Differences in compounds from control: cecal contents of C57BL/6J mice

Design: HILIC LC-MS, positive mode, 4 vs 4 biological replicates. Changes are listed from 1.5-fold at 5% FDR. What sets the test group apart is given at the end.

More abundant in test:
Metabolite	Fold change	Replicates agreeing	q
CAR 10:0	280×	4/4	3e-06
CAR 8:0	170×	4/4	0.0002
1-Methylnicotinamide	110×	4/4	6e-08
CAR 12:1	54×	4/4	0.0003
CAR 6:0	44×	4/4	8e-06
Creatinine	40×	4/4	1e-05
CAR 12:0	30×	4/4	8e-06
CAR 10:2	16×	4/4	1e-05
CAR 14:1	13×	4/4	5e-05
Creatine	12×	4/4	3e-06
CAR 5:0	8.4×	4/4	0.0001
CAR 14:0	7.9×	4/4	9e-05
Putrescine	6.6×	4/4	0.0001
CAR 14:2	5.6×	4/4	0.0001
Glycerophosphocholine	4×	4/4	0.003
Valine	3.9×	4/4	0.001
Ureidopropionic acid	3.8×	4/4	0.0006
CAR 18:2	3.8×	4/4	0.003
CAR 16:0;O	3.8×	4/4	0.0008
Kynurenic acid	3.6×	4/4	0.02
CAR 2:0	3.4×	4/4	0.0003
CAR 16:0	3.2×	4/4	0.003
CAR 3:0	3.2×	4/4	0.003
Ornithine	3×	4/4	0.001
Betaine	2.9×	4/4	0.0003
5-Aminolevulinic acid	2.5×	4/4	0.01
cis-3-Hydroxyproline	2.4×	4/4	0.003
N6,N6,N6-Trimethyllysine	2.3×	4/4	0.003
CAR DC 3:0;Me	2.1×	4/4	0.02
CAR 18:1;O	1.9×	4/4	0.02

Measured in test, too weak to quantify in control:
Molecule	Replicates detected
Allantoin	4/4
Pyroglutamic acid	4/4
CAR 9:0	4/4

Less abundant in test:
Metabolite	Fold change	Replicates agreeing	q
Urocanic acid	84×	4/4	2e-08
3-Dehydroxycarnitine	66×	4/4	5e-07
Phosphocholine	40×	2/2	1e-05
Spermidine	22×	4/4	8e-06
Citrulline	6.7×	4/4	4e-05
Histidinol	6.5×	4/4	3e-05
Taurine	6.1×	4/4	0.0005
Anserine	5.4×	4/4	0.0003
Methionine	5.2×	4/4	9e-05
Cytosine	5×	4/4	0.001
Aspartic acid	4.8×	4/4	0.0004
Pipecolic acid	4.7×	4/4	3e-05
Deoxycytidine	4.1×	4/4	0.003
Histidine	4×	4/4	0.002
Sarcosine	3.9×	4/4	0.0005
Proline	3.7×	4/4	0.002
5-Hydroxytryptophan	3.5×	4/4	0.005
Serine	3.4×	4/4	0.003
Lysine	3.4×	4/4	0.0003
Alanine	3.4×	4/4	0.001
N-Acetylhistamine	3.4×	4/4	0.0002
Phenylalanine	3.2×	4/4	0.002
Threonine	3.1×	4/4	0.004
Tyrosine	3.1×	4/4	0.001
Methionine sulfoxide	3×	4/4	0.009
Leucine	2.8×	4/4	0.003
Tryptophan	2.7×	4/4	0.005
beta-Alanine	2.6×	4/4	0.003
Isoleucine	2.1×	4/4	0.01
Arginine	2×	4/4	0.03
Adenosine	1.6×	4/4	0.04

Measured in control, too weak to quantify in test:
Name	Replicates detected
Aminoisobutyric acid	4/4
Thymidine	4/4

What differed: metronidazole vs placebo, both on high-fat diet. C57BL/6J mice drank water containing metronidazole (1 g/L) or plain water from 6 weeks of age and were fed a 60% fat diet from 7 to 11 weeks; cecal contents were then taken after a 2-hour fast. Metronidazole is a nitroimidazole antibiotic that kills anaerobic bacteria, which make up most of the cecal microbiota. Amino acids, amines, nucleosides and acylcarnitines were measured by HILIC LC-MS in positive ion mode.

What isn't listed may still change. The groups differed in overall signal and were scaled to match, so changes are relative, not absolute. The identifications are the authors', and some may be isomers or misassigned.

Medium-chain acylcarnitines, creatine, creatinine and 1-methylnicotinamide accumulate in the cecum of treated mice. Urocanic acid, 3-dehydroxycarnitine, phosphocholine and spermidine fall steeply, and many free amino acids, among them histidine, lysine, alanine, phenylalanine, leucine and tryptophan, are lower too.